== ASAP1 (Arf-GAP with SH3 domain, ANK repeat and PH domain-containing protein 1) in Homo sapiens (entries 1 to 211 of 635) ==

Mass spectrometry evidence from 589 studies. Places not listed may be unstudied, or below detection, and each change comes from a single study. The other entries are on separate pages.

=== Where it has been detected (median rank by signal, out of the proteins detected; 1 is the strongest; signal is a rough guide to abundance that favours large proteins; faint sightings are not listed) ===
- decidua: no. 140 of 1900 (1 study)
- UPMM3 cells: no. 200 of 3200 (1 study)
- THP-1 macrophages (Homo sapiens with Vaccinia virus): no. 430 of 7200 (1 study)
- UPMM2 cells: no. 280 of 3000 (1 study)
- mesangial cells: no. 550 of 6800 (1 study)
- chorionic villi: no. 280 of 1500 (1 study)
- blood serum: no. 270 of 1300 (1 study)
- platelets: no. 450 of 3300 (6 studies, 120 to 680)
- head and neck squamous cell carcinoma tumor: no. 820 of 9200 (1 study)
- reticulocytes: no. 310 of 1200 (1 study)
- blood platelets: no. 540 of 2600 (4 studies, 330 to 620)
- bone marrow reticulocytes: no. 450 of 1700 (1 study)
- neutrophils: no. 640 of 3100 (4 studies, 360 to 1200)
- MRC-5 cells (Homo sapiens with Simian adenovirus Y25 with Severe acute respiratory syndrome coronavirus 2): no. 910 of 5900 (1 study)
- mammary epithelial and breast cancer cell lines: no. 790 of 4300 (1 study)
- foreskin fibroblasts: no. 1000 of 7200 (1 study)
- prefrontal cortex: no. 1200 of 8500 (1 study)
- MEL202 R625G-DEG cells: no. 1200 of 7900 (1 study)
- osteoblasts: no. 1200 of 7100 (1 study)
- peripheral blood mononuclear cells: no. 1100 of 6300 (3 studies, 400 to 1700)
- blood: no. 670 of 2200 (2 studies, 660 to 680)
- THP-1 macrophages: no. 1000 of 4900 (7 studies, 340 to 3400)
- synovial membrane: no. 1300 of 7000 (1 study)
- red blood cells: no. 440 of 800 (2 studies, 400 to 480)
- cancer-associated fibroblasts: no. 1300 of 6700 (2 studies, 1200 to 1300)
- HFFF-TERT fibroblasts: no. 1300 of 6900 (2 studies, 870 to 1700)
- JJN-3 cells: no. 1500 of 8400 (1 study)
- HFFF-TERT fibroblasts (Homo sapiens with Vaccinia virus): no. 1400 of 6900 (2 studies, 910 to 1800)
- blood neutrophils: no. 990 of 3500 (10 studies, middle half 710 to 1100)
- pleura: no. 1200 of 5500 (1 study)
- intermediate monocytes: no. 1100 of 4100 (1 study)
- RC-K8 cells: no. 1500 of 7800 (1 study)
- bone marrow mesenchymal stem cells: no. 1400 of 7100 (1 study)
- DKFZ-BT40 cells: no. 1300 of 5600 (1 study)
- premotor cortex: no. 1100 of 3700 (1 study)
- hTERT RPE-1 cells: no. 1600 of 7800 (2 studies, 1300 to 1900)
- mesenchymal stem cells: no. 1500 of 6300 (3 studies, 1400 to 2000)
- OVCAR-8 cells: no. 1500 of 6300 (2 studies, 730 to 2300)
- spleen: no. 1100 of 3200 (1 study)
- DKFZ-BT66 cells: no. 1400 of 5700 (1 study)
- monocyte-derived mature dendritic cells (Homo sapiens with Human alphaherpesvirus 1): no. 1200 of 3900 (1 study)
- kidney tubular epithelial cells: no. 1800 of 9200 (1 study)
- iPSC-derived retinal pigment epithelium: no. 1700 of 7600 (1 study)
- TIG-3 cells: no. 1600 of 6700 (1 study)
- osteosarcoma cells: no. 1600 of 7100 (1 study)
- HFFF-TERT fibroblasts (Homo sapiens with Human betaherpesvirus 5): no. 1600 of 7000 (2 studies, 1400 to 1900)
- induced neurons: no. 1600 of 6700 (4 studies, 1300 to 4000)
- mature monocyte-derived dendritic cells (Homo sapiens with human herpesvirus 2): no. 1200 of 3800 (1 study)
- LM2 cells: no. 1700 of 7400 (1 study)
- SIG-M5 cells: no. 1500 of 5800 (1 study)
- Caco-2 cells: no. 1600 of 6000 (2 studies, 500 to 2700)
- iPSC-derived cortical neurons: no. 1500 of 5500 (2 studies, 1200 to 1800)
- iPSC-derived neural stem cells (Homo sapiens with Zika virus): no. 800 of 1500 (1 study)
- HCCLM3 cells: no. 1600 of 5800 (1 study)
- A-498 cells: no. 1800 of 7400 (1 study)
- iPSC-derived neural cells: no. 1900 of 8300 (1 study)
- iPSC-derived neuronal cells: no. 1800 of 7600 (1 study)
- monocyte-derived mature dendritic cells: no. 1300 of 3900 (1 study)
- monocyte-derived mature dendritic cells (Homo sapiens with Human alphaherpesvirus 2): no. 1300 of 3900 (1 study)
- temporal cortex: no. 1500 of 4800 (2 studies, 1400 to 1500)
- fibroblasts (Homo sapiens with Murine respirovirus): no. 1800 of 7300 (1 study)
- giant cell tumor of bone cells: no. 1800 of 7000 (1 study)
- fibroblasts: no. 1800 of 7300 (3 studies, 1700 to 3900)
- iPSC-derived microglia: no. 1500 of 4800 (4 studies, 1300 to 2300)
- iPSC-derived macrophages: no. 1600 of 5300 (3 studies, 1300 to 4400)
- urothelial cells (Homo sapiens with BK polyomavirus): no. 1900 of 7500 (1 study)
- PL-21 cells: no. 1700 of 5700 (1 study)
- D283 Med cells: no. 2200 of 9600 (1 study)
- mature monocyte-derived dendritic cells: no. 1400 of 3800 (1 study)
- mature monocyte-derived dendritic cells (Homo sapiens with human herpesvirus 1): no. 1400 of 3800 (1 study)
- BJ fibroblasts: no. 1100 of 2500 (1 study)
- macrophages: no. 1400 of 3900 (1 study)
- urothelial cells: no. 2000 of 7500 (1 study)
- renal proximal tubular epithelial cells: no. 2000 of 7500 (1 study)
- renal proximal tubular epithelial cells (Homo sapiens with BK polyomavirus): no. 2000 of 7500 (1 study)
- low-density neutrophils: no. 1300 of 3200 (1 study)
- monocytes: no. 1400 of 3400 (2 studies)
- SK-MEL-28 cells: no. 2400 of 11000 (1 study)
- MRC-5 cells: no. 1600 of 4700 (2 studies, 850 to 2400)
- iPSC-derived neural stem cells: no. 920 of 1500 (1 study)
- gingival fibroblasts (Homo sapiens with Human alphaherpesvirus 1): no. 1700 of 5200 (1 study)
- lung microvascular endothelial cells: no. 1600 of 4600 (1 study)
- white matter: no. 2000 of 6900 (1 study)
- GSC456 glioblastoma stem cells: no. 2100 of 7000 (1 study)
- SaOS-2 cells: no. 2000 of 7000 (1 study)
- SKM-1 cells: no. 1900 of 6000 (1 study)
- fibroblasts (Homo sapiens with human cytomegalovirus): no. 2000 of 6600 (1 study)
- testis: no. 1900 of 5700 (1 study)
- LGG275 astrocytoma cells: no. 1800 of 5300 (1 study)
- microglia: no. 2100 of 7200 (1 study)
- UPMD2 cells: no. 1400 of 3200 (1 study)
- SK-N-BE(2) cells (Homo sapiens with Human alphaherpesvirus 3): no. 1900 of 5600 (1 study)
- luminal progenitor cells: no. 2000 of 5800 (1 study)
- fibroblasts (Homo sapiens with Human betaherpesvirus 5): no. 2200 of 6900 (1 study)
- dorsolateral prefrontal cortex: no. 1400 of 2800 (1 study)
- cerebral cortex: no. 1900 of 5500 (4 studies, 1300 to 2400)
- iPSC-derived neural stem cells (Homo sapiens with Dengue virus): no. 1000 of 1500 (1 study)
- HFFF2 cells: no. 2100 of 6700 (1 study)
- cholangiocytes: no. 2300 of 7500 (1 study)
- MDA-MB-231 cells: no. 2000 of 5700 (23 studies, middle half 1600 to 2500)
- A549 cells (Homo sapiens with Simian adenovirus Y25 with Severe acute respiratory syndrome coronavirus 2): no. 2100 of 6400 (1 study)
- aortic smooth muscle cells: no. 1900 of 5300 (1 study)
- C-28/I2 cells: no. 1700 of 3800 (1 study)
- SW1990 cells: no. 2300 of 7000 (1 study)
- HFFF-TERT fibroblasts (Homo sapiens with human cytomegalovirus): no. 2100 of 5800 (1 study)
- AC16 cells (Homo sapiens with Severe acute respiratory syndrome coronavirus 2): no. 1800 of 4400 (1 study)
- dental pulp stem cells: no. 1800 of 4400 (1 study)
- 1BR3-hTERT cells: no. 2400 of 7400 (1 study)
- NALM-6 cells: no. 2500 of 8100 (1 study)
- sputum: no. 1400 of 2600 (1 study)
- BJ-5ta cells: no. 2300 of 6400 (1 study)
- bronchoalveolar lavage fluid: no. 1900 of 4600 (1 study)
- ARPE-19 cells: no. 2300 of 6600 (2 studies, 1300 to 3300)
- Kasumi-1 cells: no. 1800 of 4200 (3 studies, 1300 to 3500)
- hippocampal graft (Homo sapiens with Mus musculus): no. 2500 of 7600 (1 study)
- KBM-7 cells: no. 2500 of 7500 (1 study)
- hippocampus: no. 1900 of 4200 (3 studies, 1200 to 2500)
- SK-N-SH cells (Homo sapiens with Severe acute respiratory syndrome coronavirus 2): no. 2000 of 4600 (1 study)
- circulating osteoprogenitor cells: no. 1600 of 2900 (1 study)
- occipital artery: no. 1900 of 4200 (1 study)
- 1321N1 cells: no. 3000 of 11000 (1 study)
- EA.hy926 cells: no. 2600 of 7900 (2 studies, 2400 to 2800)
- gingival crevicular fluid (Homo sapiens with microbial community): no. 1500 of 2500 (1 study)
- synovial fibroblasts: no. 2300 of 6000 (1 study)
- RD cells (Homo sapiens with Enterovirus A71): no. 1500 of 2600 (1 study)
- HT-29 cells: no. 2800 of 9100 (3 studies, 2600 to 3800)
- COR-L24 cells: no. 2800 of 8500 (1 study)
- HFE145 cells: no. 1500 of 2400 (1 study)
- entorhinal cortex: no. 2100 of 4800 (1 study)
- HT-1080 cells: no. 2800 of 8500 (2 studies, 2300 to 3300)
- RKO cells: no. 2500 of 6500 (6 studies, 990 to 3500)
- U2OS cells: no. 2500 of 6600 (13 studies, middle half 1900 to 2700)
- NB1 cells: no. 2800 of 8300 (2 studies, 1700 to 3900)
- skin fibroblasts: no. 2000 of 4300 (6 studies, 1200 to 2300)
- dermal microvascular endothelial cells: no. 2500 of 6700 (2 studies, 1300 to 3700)
- iPSC-derived neurons: no. 2500 of 6800 (4 studies, 530 to 2800)
- ERα-CALUX cells: no. 2100 of 4700 (1 study)
- BT-549 cells: no. 2600 of 7000 (3 studies, 1300 to 3300)
- monocyte-derived macrophages: no. 2200 of 5000 (8 studies, middle half 2000 to 2400)
- 451Lu cells: no. 2000 of 4000 (1 study)
- coronary artery endothelial cells: no. 2200 of 4700 (3 studies, 1500 to 3200)
- OCI-AML2 cells: no. 2300 of 5200 (2 studies, 2200 to 2400)
- HFF-1 cells: no. 2700 of 7200 (2 studies, 2300 to 3100)
- bone marrow plasma cells: no. 2400 of 5900 (1 study)
- bone marrow mesenchymal stromal cells: no. 2400 of 5800 (1 study)
- HUVEC: no. 2800 of 7500 (4 studies, 2600 to 4800)
- OCI-AML5 cells: no. 2500 of 5900 (1 study)
- SH-SY5Y cells: no. 2800 of 7500 (12 studies, middle half 2400 to 4000)
- CD34+ hematopoietic stem/progenitor cells: no. 2700 of 7000 (1 study)
- pelvis bone marrow: no. 2400 of 5500 (1 study)
- perirhinal cortex: no. 2300 of 4900 (1 study)
- coronary artery smooth muscle cells: no. 2000 of 3600 (2 studies, 1800 to 2100)
- dermal lymphatic endothelial cells: no. 2200 of 4600 (1 study)
- MDA-MB-231-LM2 cells: no. 2500 of 5600 (1 study)
- HLE-B3 cells: no. 2200 of 4600 (1 study)
- pancreatic tumor: no. 3000 of 8200 (2 studies, 2200 to 3800)
- vertebra bone marrow: no. 2400 of 5400 (1 study)
- hepatic stellate cells: no. 2700 of 6400 (1 study)
- melanoma: no. 2900 of 7400 (2 studies, 1800 to 3900)
- T24 cells: no. 3000 of 7700 (2 studies, 2500 to 3400)
- colon cancer cells: no. 2600 of 6100 (1 study)
- monocytes (Homo sapiens with Zika virus): no. 1800 of 2800 (1 study)
- iPSC-derived astrocytes (Homo sapiens with JC polyomavirus): no. 2900 of 7600 (1 study)
- colon: no. 2300 of 4800 (1 study)
- K029A cells: no. 2800 of 6600 (1 study)
- podocytes: no. 1700 of 2400 (1 study)
- liver: no. 2900 of 7000 (3 studies, 2600 to 4600)
- placenta barrier model: no. 2900 of 7000 (1 study)
- HFF-1 cells (Homo sapiens with Human betaherpesvirus 5): no. 2400 of 5100 (1 study)
- OCI-AML3 cells: no. 2300 of 4500 (2 studies, 1400 to 3100)
- skeletal muscle: no. 2400 of 5100 (1 study)
- HMC3 cells: no. 3100 of 8100 (2 studies, 2300 to 3900)
- low-grade serous ovarian cancer cells: no. 2000 of 3400 (1 study)
- cardiac fibroblasts: no. 2200 of 3900 (1 study)
- iPSC-derived myoblasts: no. 2600 of 5700 (1 study)
- lung tumor: no. 2800 of 6600 (3 studies, 2600 to 3500)
- pericytes: no. 2800 of 6500 (1 study)
- brain microvascular endothelial cells: no. 2500 of 5300 (3 studies, 1900 to 3700)
- vertebra: no. 2600 of 5700 (1 study)
- soleus muscle: no. 2700 of 5800 (1 study)
- ML-2 cells: no. 2700 of 5800 (1 study)
- PC-3 cells: no. 2800 of 6400 (9 studies, middle half 2500 to 3400)
- MEG-01 cells: no. 3000 of 7300 (2 studies, 2800 to 3200)
- midbrain organoids: no. 2800 of 6300 (1 study)
- Hs 578T cells: no. 2600 of 5600 (2 studies, 1400 to 3900)
- Mono-Mac-6 cells: no. 2700 of 6000 (1 study)
- QH cells: no. 2100 of 3500 (1 study)
- SCC13 cells: no. 2400 of 4400 (1 study)
- brain: no. 2600 of 5100 (3 studies, 2400 to 3600)
- middle temporal gyrus: no. 2000 of 3200 (1 study)
- Calu-3 cells (Homo sapiens with Severe acute respiratory syndrome coronavirus 2): no. 3100 of 7400 (1 study)
- metastatic pancreatic ductal adenocarcinoma tumor: no. 3000 of 7000 (1 study)
- KGN cells: no. 2300 of 4100 (3 studies, 1700 to 2800)
- U1 cells (Homo sapiens with Human immunodeficiency virus 1): no. 2900 of 6400 (1 study)
- diffuse intrinsic pontine glioma cells: no. 2300 of 4100 (1 study)
- MM.1S cells: no. 2900 of 6400 (6 studies, 1400 to 4600)
- memory T cells: no. 2700 of 5500 (1 study)
- pericytes (Homo sapiens with Severe acute respiratory syndrome coronavirus 2): no. 2900 of 6500 (1 study)
- HPAC cells: no. 2900 of 6100 (1 study)
- SET-2 cells: no. 2800 of 5900 (1 study)
- SK-N-BE(2) cells: no. 2900 of 6600 (2 studies, 1800 to 4100)
- 3D bone model: no. 2100 of 3300 (1 study)
- MD55A3 cells: no. 3200 of 7700 (1 study)
- A2780 cells: no. 3200 of 7600 (2 studies, 1700 to 4600)
- sensorimotor cortex: no. 2100 of 3200 (1 study)
- WM239A cells: no. 3100 of 7200 (1 study)
- dermal fibroblasts: no. 2800 of 5800 (7 studies, 2100 to 4000)
- pericytes (Homo sapiens with Human immunodeficiency virus 1 with Severe acute respiratory syndrome coronavirus 2): no. 3000 of 6500 (1 study)
- frontal cortex: no. 2200 of 3700 (3 studies, 1900 to 2500)
- GAMG cells: no. 3100 of 7000 (2 studies, 2600 to 3500)
- cultured breast cell line: no. 3100 of 6900 (1 study)